Daphnia magna APZ42_015834 – Ubiquitin-conjugating enzyme E2 G1 [A0A162NDI1]

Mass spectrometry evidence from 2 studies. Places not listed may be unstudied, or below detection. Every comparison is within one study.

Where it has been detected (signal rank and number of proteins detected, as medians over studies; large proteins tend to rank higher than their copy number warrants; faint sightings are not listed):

• whole body | #1300 of 4400 (1 study)
• whole organism | #1200 of 2300 (1 study)
• gut | #2300 of 5000 (1 study)